## EIS1 Eisosome protein 1, Saccharomyces cerevisiae

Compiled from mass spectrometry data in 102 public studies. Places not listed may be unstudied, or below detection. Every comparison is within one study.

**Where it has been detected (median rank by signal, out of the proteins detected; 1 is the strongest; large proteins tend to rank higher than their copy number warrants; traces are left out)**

- colonies | no. 240 of 2500 (1 study)
- meiotic cells | no. 240 of 2600 (1 study)
- cultured cells | no. 520 of 2900 (86 studies, middle half 300 to 720)

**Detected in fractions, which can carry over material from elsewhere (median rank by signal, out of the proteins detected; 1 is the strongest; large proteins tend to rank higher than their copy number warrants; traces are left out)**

- cultured cells, crude membranes | no. 63 of 3500 (1 study)
- cultured cells, chromatin | no. 110 of 4000 (1 study)
- cultured cells, ER membranes, Rtn1 immunoisolation | no. 240 of 1600 (1 study)
- cultured cells, mitochondria | no. 370 of 3000 (3 studies, 210 to 690)
- cultured cells, carbonate-washed membranes | no. 400 of 2900 (1 study)
- cultured cells, 1,000 g pellet | no. 480 of 3900 (1 study)
- cultured cells, vacuoles | no. 360 of 2100 (1 study)
- cultured cells, 3,000 g pellet | no. 580 of 3900 (1 study)
- cultured cells, 6,000 g pellet | no. 640 of 4000 (1 study)
- cultured cells, soluble fraction | no. 530 of 2700 (3 studies, 120 to 570)
- cultured cells, 12,000 g pellet | no. 650 of 3600 (1 study)
- cultured cells, insoluble fraction | no. 620 of 3000 (2 studies, 540 to 700)
- cultured cells, ER membranes, Elo3 immunoisolation | no. 560 of 2100 (1 study)
- cultured cells, nucleus | no. 780 of 3400 (1 study)
- cultured cells, cytosol | no. 730 of 2600 (1 study)
- cultured cells, 78,000 g pellet | no. 830 of 2800 (1 study)
- cultured cells, 24,000 g pellet | no. 940 of 3400 (1 study)

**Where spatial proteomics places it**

- plasma membrane | yeast cells

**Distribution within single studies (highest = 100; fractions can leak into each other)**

- fractions of cultured cells: crude membranes 100, ER membranes, Rtn1 immunoisolation 97, whole 68, carbonate-washed membranes 34
- fractions of cultured cells: 1,000 g pellet 100, 3,000 g pellet 79, 6,000 g pellet 59, 12,000 g pellet 41, down to 24,000 g pellet 25

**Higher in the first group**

- nitrogen limitation (C/N 30) vs carbon limitation, in Saccharomyces cerevisiae chemostat cultures at dilution rate 0.2 per hour: 2.4× (n=2)
- nitrogen limitation (C/N 50) vs carbon limitation, in Saccharomyces cerevisiae chemostat cultures at dilution rate 0.2 per hour: 4.9× (n=2)
- nitrogen limitation (C/N 115) vs carbon limitation, in Saccharomyces cerevisiae chemostat cultures at dilution rate 0.2 per hour: 3.7× (n=2)
- 42 °C for 30 min vs 25 °C, Hsf1-depleted Msn2/4-deleted cells, in Saccharomyces cerevisiae anchor-away strain cells: 1.6× (n=3)
- 10 h vs 0 h in sporulation medium, in diploid SK1 budding yeast cells: 1.5× (n=3)
- tif51A-3 eIF5A mutant vs wild-type, both at 25°C, in Saccharomyces cerevisiae BY4741 cells grown in YPD: 1.7× (n=3)
- prior heat shock vs no heat shock, 1 h glucose starvation, in haploid Saccharomyces cerevisiae cells grown in SCD medium: 1.7× (n=4)
- prior heat shock vs no heat shock, 20 h glucose starvation, in haploid Saccharomyces cerevisiae cells grown in SCD medium: 1.9× (n=4)

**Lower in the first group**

- tunicamycin (4 h) vs untreated, in wild-type Saccharomyces cerevisiae cells grown in SCD medium: 1.9× (n=4)
- 12 °C vs 30 °C, in Saccharomyces cerevisiae bioethanol strain Ethanol Red grown in anaerobic glucose-limited chemostats: 4.3× (n=3)
- replicatively aged vs young cells, both in normal 2% dextrose, in whole-cell extracts of Saccharomyces cerevisiae cells sorted by replicative age: 5.1× (n=3)
- Zeocin vs untreated, in wild-type cells, in chromatin fraction of alpha-factor G1-arrested Saccharomyces cerevisiae cells: 1.9× (n=3)
- Hsf1 depletion with Msn2/Msn4 deletion vs wild type, at 37 °C for 60 min, in Saccharomyces cerevisiae cells: 2.2× (n=3)
- Hsf1 depletion with Msn2/Msn4 deletion vs wild type, at 25 °C, in Saccharomyces cerevisiae cells: 1.8× (n=3)
- Hsf1 depletion with Msn2/Msn4 deletion vs wild type, at 42 °C for 60 min, in Saccharomyces cerevisiae cells: 1.7× (n=3)
- Hsf1 depletion with Msn2/Msn4 deletion vs control strain, at 25 °C, in Saccharomyces cerevisiae anchor-away strain cells: 2× (n=3); this study has 2 more such comparisons
- 2 h recovery vs YPE growth, wild type, in Saccharomyces cerevisiae cells: 1.6× (n=3)
- spe1 deletion vs wild type, both under 6 h nitrogen starvation, in Saccharomyces cerevisiae BY4741 yeast cells: 1.6× (n=4)
- H2O2 (0.4 mM, 1 h) vs unstressed, wild-type strain, in Saccharomyces cerevisiae wild-type BY4742 cells grown in SCD medium: 1.9× (n=4)
- pho81 deletion vs wild type, both under phosphate starvation, in Saccharomyces cerevisiae W303-derived yeast cells: 1.6× (n=3)
- atg13 pho81 double deletion vs wild type, both under phosphate starvation, in Saccharomyces cerevisiae W303-derived yeast cells: 1.5× (n=3)
- atg13 deletion vs wild type, both under nitrogen starvation, in Saccharomyces cerevisiae W303-derived yeast cells: 2.1× (n=3)
- atg13 pho81 double deletion vs wild type, both under nitrogen starvation, in Saccharomyces cerevisiae W303-derived yeast cells: 2.1× (n=3)
- 8 mM DTT (2 h) vs untreated, in whole-cell homogenate of Saccharomyces cerevisiae (strain SSY122) cells grown in SCD medium: 1.5× (n=3)
- 2 ug/ml tunicamycin (3 h) vs untreated, in whole-cell homogenate of Saccharomyces cerevisiae (strain SSY122) cells grown in SCD medium: 1.7× (n=3)
- 37 °C vs 23 °C in wild type, in mitochondria isolated from Saccharomyces cerevisiae YPH499 cells: 2.6× (n=4)
- vps1 deletion vs wild type, in vacuoles isolated from Saccharomyces cerevisiae cells: 2.5× (n=3)

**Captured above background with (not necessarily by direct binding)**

- Xrn1-TAP eluate vs total cell extract, post-diauxic shift, in Xrn1-TAP affinity purifications from Saccharomyces cerevisiae (BY4741 background) vs total cell extracts of Saccharomyces cerevisiae Xrn1-TAP strain (BY4741 background): 150× (n=3)
- Pex3-TurboID pull-down vs control without TurboID, both with 100 µM biotin for 3 h, in streptavidin pull-downs from Saccharomyces cerevisiae cells overexpressing Pex3 under the TEF1 promoter, grown in YPAD with biotin: quantified only in Pex3-TurboID (n=3)

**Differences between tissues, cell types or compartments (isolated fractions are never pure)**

- Elo3-isolated ER membranes vs whole cell lysate, in Saccharomyces cerevisiae cells expressing Elo3 bait grown in SCD complete medium: 1.9× lower (n=3)
- Rtn1-isolated ER membranes vs whole cell lysate, in Saccharomyces cerevisiae cells expressing Rtn1 bait grown in SCD complete medium: 1.7× lower (n=3)

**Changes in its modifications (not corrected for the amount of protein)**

- S130 phosphorylation (Q05050): heat shock vs exponential growth, both untreated, in Saccharomyces cerevisiae cells grown in SD medium: 4.3× lower (n=3)
- S130 phosphorylation (Q05050): starvation vs exponential growth, in Saccharomyces cerevisiae BY4741 cells: 2.6× higher (n=2)
- S133 phosphorylation (Q05050): nitrogen starvation vs exponential growth, wild type, in Saccharomyces cerevisiae wild-type cells grown in synthetic dextrose complete medium: 1.6× higher (n=6)
- S133 phosphorylation (Q05050): starvation vs exponential growth, in Saccharomyces cerevisiae BY4741 cells: 3.5× higher (n=2)
- S136 phosphorylation (Q05050): nitrogen starvation vs exponential growth, wild type, in Saccharomyces cerevisiae wild-type cells grown in synthetic dextrose complete medium: 1.5× higher (n=6)
- S139 phosphorylation (Q05050): nitrogen starvation vs exponential growth, wild type, in Saccharomyces cerevisiae wild-type cells grown in synthetic dextrose complete medium: 1.8× higher (n=6)
- S139 phosphorylation (Q05050): starvation vs exponential growth, in Saccharomyces cerevisiae BY4741 cells: 6.7× higher (n=2)
- S142 phosphorylation (Q05050): starvation vs exponential growth, in Saccharomyces cerevisiae BY4741 cells: 8.9× higher (n=2)
- S168 phosphorylation (Q05050): 8 days of starvation vs exponential growth, both untreated, in Saccharomyces cerevisiae cells grown in SD medium: 3.6× higher (n=3)
- S168 phosphorylation (Q05050): heat shock vs exponential growth, both untreated, in Saccharomyces cerevisiae cells grown in SD medium: quantified only in exponential untreated (n=3)
- S168 and/or S171 phosphorylation (Q05050): nitrogen starvation vs exponential growth, wild type, in Saccharomyces cerevisiae wild-type cells grown in synthetic dextrose complete medium: 1.6× higher (n=6)
- S171 phosphorylation (Q05050): 8 days of starvation vs exponential growth, both untreated, in Saccharomyces cerevisiae cells grown in SD medium: 4× higher (n=3)
- S171 phosphorylation (Q05050): heat shock vs exponential growth, both untreated, in Saccharomyces cerevisiae cells grown in SD medium: quantified only in exponential untreated (n=3)
- S179 phosphorylation (Q05050): starvation vs exponential growth, in Saccharomyces cerevisiae BY4741 cells: 2.2× higher (n=2)
- S19 phosphorylation (Q05050): 8 days of starvation vs exponential growth, both untreated, in Saccharomyces cerevisiae cells grown in SD medium: 4.4× higher (n=3)
- S19 phosphorylation (Q05050): starvation vs exponential growth, in Saccharomyces cerevisiae BY4741 cells: 5.8× higher (n=2)
- S23 phosphorylation (Q05050): 8 days of starvation vs exponential growth, both untreated, in Saccharomyces cerevisiae cells grown in SD medium: 2× higher (n=3)
- S23 phosphorylation (Q05050): heat shock vs exponential growth, both untreated, in Saccharomyces cerevisiae cells grown in SD medium: 3.5× lower (n=3)
- S23 phosphorylation (Q05050): nitrogen starvation vs exponential growth, wild type, in Saccharomyces cerevisiae wild-type cells grown in synthetic dextrose complete medium: 1.6× lower (n=6)
- S27 phosphorylation (Q05050): 8 days of starvation vs exponential growth, both untreated, in Saccharomyces cerevisiae cells grown in SD medium: 2.1× higher (n=3)
- S401 phosphorylation (Q05050): rapamycin for 1 h vs untreated, in npr1 deletion cells, in Saccharomyces cerevisiae cells grown in synthetic dextrose complete medium: 1.5× higher (n=3)
- S431 phosphorylation (Q05050): 8 days of starvation vs exponential growth, both untreated, in Saccharomyces cerevisiae cells grown in SD medium: quantified only in day 8 untreated (n=3)
- S431 phosphorylation (Q05050): heat shock vs exponential growth, both untreated, in Saccharomyces cerevisiae cells grown in SD medium: quantified only in heat shock untreated (n=3)
- S495 phosphorylation (Q05050): nitrogen starvation vs exponential growth, wild type, in Saccharomyces cerevisiae wild-type cells grown in synthetic dextrose complete medium: 1.8× higher (n=6)
- S5 phosphorylation (Q05050): nitrogen starvation vs exponential growth, wild type, in Saccharomyces cerevisiae wild-type cells grown in synthetic dextrose complete medium: 2× higher (n=6)
- S584 phosphorylation (Q05050): heat shock vs exponential growth, both untreated, in Saccharomyces cerevisiae cells grown in SD medium: 5.2× lower (n=3)
- S649 phosphorylation (Q05050): starvation vs exponential growth, in Saccharomyces cerevisiae BY4741 cells: 1.8× higher (n=2)
- S681 phosphorylation (Q05050): 8 days of starvation vs exponential growth, both untreated, in Saccharomyces cerevisiae cells grown in SD medium: 2.5× higher (n=3)
- S710 phosphorylation (Q05050): 8 days of starvation vs exponential growth, both untreated, in Saccharomyces cerevisiae cells grown in SD medium: 3.8× higher (n=3)
- S710 phosphorylation (Q05050): starvation vs exponential growth, in Saccharomyces cerevisiae BY4741 cells: 20× higher (n=2)
- S72 phosphorylation (Q05050): 8 days of starvation vs exponential growth, both untreated, in Saccharomyces cerevisiae cells grown in SD medium: quantified only in day 8 untreated (n=3)
- S72 phosphorylation (Q05050): nitrogen starvation vs exponential growth, wild type, in Saccharomyces cerevisiae wild-type cells grown in synthetic dextrose complete medium: 2.3× lower (n=6)
- S744 phosphorylation (Q05050): rapamycin for 1 h vs untreated, in npr1 deletion cells, in Saccharomyces cerevisiae cells grown in synthetic dextrose complete medium: 1.5× lower (n=3)
- S744 phosphorylation (Q05050): 8 days of starvation vs exponential growth, both untreated, in Saccharomyces cerevisiae cells grown in SD medium: quantified only in day 8 untreated (n=3)
- S744 phosphorylation (Q05050): nitrogen starvation vs exponential growth, wild type, in Saccharomyces cerevisiae wild-type cells grown in synthetic dextrose complete medium: 1.7× higher (n=6)
- S752 phosphorylation (Q05050): 8 days of starvation vs exponential growth, both untreated, in Saccharomyces cerevisiae cells grown in SD medium: quantified only in day 8 untreated (n=3)
- S752 phosphorylation (Q05050): nitrogen starvation vs exponential growth, wild type, in Saccharomyces cerevisiae wild-type cells grown in synthetic dextrose complete medium: 2.2× higher (n=6)
- S762 phosphorylation (Q05050): 8 days of starvation vs exponential growth, both untreated, in Saccharomyces cerevisiae cells grown in SD medium: quantified only in day 8 untreated (n=3)
- S763 phosphorylation (Q05050): heat shock vs exponential growth, both untreated, in Saccharomyces cerevisiae cells grown in SD medium: 3.8× lower (n=3)
- S763 phosphorylation (Q05050): nitrogen starvation vs exponential growth, wild type, in Saccharomyces cerevisiae wild-type cells grown in synthetic dextrose complete medium: 2.4× higher (n=6)
- S763 phosphorylation (Q05050): starvation vs exponential growth, in Saccharomyces cerevisiae BY4741 cells: 3.1× higher (n=2)
- S775 phosphorylation (Q05050): heat shock vs exponential growth, both untreated, in Saccharomyces cerevisiae cells grown in SD medium: 3.8× lower (n=3)
- S775 phosphorylation (Q05050): nitrogen starvation vs exponential growth, wild type, in Saccharomyces cerevisiae wild-type cells grown in synthetic dextrose complete medium: 1.6× higher (n=6)
- S775 phosphorylation (Q05050): starvation vs exponential growth, in Saccharomyces cerevisiae BY4741 cells: 2.6× higher (n=2)
- S780 phosphorylation (Q05050): 8 days of starvation vs exponential growth, both untreated, in Saccharomyces cerevisiae cells grown in SD medium: 6.1× higher (n=3)
- S780 phosphorylation (Q05050): heat shock vs exponential growth, both untreated, in Saccharomyces cerevisiae cells grown in SD medium: 2.9× higher (n=3)
- S780 phosphorylation (Q05050): nitrogen starvation vs exponential growth, wild type, in Saccharomyces cerevisiae wild-type cells grown in synthetic dextrose complete medium: 1.9× higher (n=6)
- S780 phosphorylation (Q05050): starvation vs exponential growth, in Saccharomyces cerevisiae BY4741 cells: 8.7× higher (n=2)
- S781 phosphorylation (Q05050): 8 days of starvation vs exponential growth, both untreated, in Saccharomyces cerevisiae cells grown in SD medium: quantified only in day 8 untreated (n=3)
- S791 phosphorylation (Q05050): starvation vs exponential growth, in Saccharomyces cerevisiae BY4741 cells: 1.7× lower (n=2)
- S795 phosphorylation (Q05050): 8 days of starvation vs exponential growth, both untreated, in Saccharomyces cerevisiae cells grown in SD medium: quantified only in day 8 untreated (n=3)
- S795 phosphorylation (Q05050): starvation vs exponential growth, in Saccharomyces cerevisiae BY4741 cells: 9.6× higher (n=2)
- S799 phosphorylation (Q05050): nitrogen starvation vs exponential growth, wild type, in Saccharomyces cerevisiae wild-type cells grown in synthetic dextrose complete medium: 4.1× higher (n=6)
- S801 phosphorylation (Q05050): nitrogen starvation vs exponential growth, wild type, in Saccharomyces cerevisiae wild-type cells grown in synthetic dextrose complete medium: 2.8× higher (n=6)
- S828 phosphorylation (Q05050): starvation vs exponential growth, in Saccharomyces cerevisiae BY4741 cells: 3.6× higher (n=2)
- S829 phosphorylation (Q05050): starvation vs exponential growth, in Saccharomyces cerevisiae BY4741 cells: 12× higher (n=2)
- S838 phosphorylation (Q05050): nitrogen starvation vs exponential growth, wild type, in Saccharomyces cerevisiae wild-type cells grown in synthetic dextrose complete medium: 10× lower (n=6)
- S838 phosphorylation (Q05050): starvation vs exponential growth, in Saccharomyces cerevisiae BY4741 cells: 8.1× higher (n=2)
- T138 phosphorylation (Q05050): nitrogen starvation vs exponential growth, wild type, in Saccharomyces cerevisiae wild-type cells grown in synthetic dextrose complete medium: 1.8× higher (n=6)
- T720 phosphorylation (Q05050): 8 days of starvation vs exponential growth, both untreated, in Saccharomyces cerevisiae cells grown in SD medium: 3.3× lower (n=3)
- T720 phosphorylation (Q05050): heat shock vs exponential growth, both untreated, in Saccharomyces cerevisiae cells grown in SD medium: 9.2× lower (n=3)
- T720 phosphorylation (Q05050): nitrogen starvation vs exponential growth, wild type, in Saccharomyces cerevisiae wild-type cells grown in synthetic dextrose complete medium: 3.1× higher (n=6)
- T720 phosphorylation (Q05050): starvation vs exponential growth, in Saccharomyces cerevisiae BY4741 cells: quantified only in Exponential (n=2)
- T759 phosphorylation (Q05050): 8 days of starvation vs exponential growth, both untreated, in Saccharomyces cerevisiae cells grown in SD medium: 36× higher (n=3)
- T759 phosphorylation (Q05050): starvation vs exponential growth, in Saccharomyces cerevisiae BY4741 cells: 24× higher (n=2)
- T761 phosphorylation (Q05050): nitrogen starvation vs exponential growth, wild type, in Saccharomyces cerevisiae wild-type cells grown in synthetic dextrose complete medium: 4.4× higher (n=6)